## Streptomyces coelicolor SCO6092 – DUF1697 domain-containing protein

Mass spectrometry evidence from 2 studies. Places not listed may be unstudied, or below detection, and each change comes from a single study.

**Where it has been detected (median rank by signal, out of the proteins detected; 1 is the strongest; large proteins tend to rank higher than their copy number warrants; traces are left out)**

cultured cells: #890 of 1900 (2 studies, 700 to 1100)

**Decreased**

Streptomyces coelicolor colonies grown on SFM agar | strain 2H1I vs wild type | 2.9× (n=3)
Streptomyces coelicolor colonies grown on SFM agar | strain 9H1A vs wild type | 2.3× (n=3)